**VAPA, Vesicle-associated membrane protein-associated protein A in Macaca fascicularis**

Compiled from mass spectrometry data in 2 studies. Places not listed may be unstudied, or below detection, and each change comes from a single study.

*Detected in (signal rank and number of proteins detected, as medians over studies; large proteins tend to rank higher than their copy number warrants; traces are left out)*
cerebral cortex  rank 340 of 5300 (1 study)
spinal cord  rank 350 of 5200 (1 study)

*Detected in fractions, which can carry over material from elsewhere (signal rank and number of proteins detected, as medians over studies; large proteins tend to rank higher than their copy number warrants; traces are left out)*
cerebral cortex, synaptosomes  rank 620 of 7900 (1 study)